COL4A2 (Collagen alpha-2(IV) chain), Bos taurus

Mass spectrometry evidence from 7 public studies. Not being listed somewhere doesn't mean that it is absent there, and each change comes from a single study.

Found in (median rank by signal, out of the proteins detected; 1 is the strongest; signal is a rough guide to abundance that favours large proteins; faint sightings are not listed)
* anterior pituitary	no. 540 of 3800 (1 study)
* testis	no. 1600 of 4400 (1 study)
* cumulus cells	no. 1200 of 2100 (1 study)
* rumen epithelium	no. 2100 of 3000 (1 study)
* granulosa cells	no. 2500 of 4100 (1 study)

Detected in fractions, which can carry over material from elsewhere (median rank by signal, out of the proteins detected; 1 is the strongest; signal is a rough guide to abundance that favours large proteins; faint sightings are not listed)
* ovarian cortex, decellularized extracellular matrix	no. 140 of 1900 (1 study)
* ovarian medulla, decellularized extracellular matrix	no. 150 of 2200 (1 study)
* endometrium, decellularized extracellular matrix	no. 170 of 1900 (1 study)
* oviduct, decellularized extracellular matrix	no. 200 of 2500 (1 study)

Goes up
* estrous cycle day >18 vs day 13-17 (regression) — corpus luteum of German Fleckvieh dairy cows — 5.1x (n=8)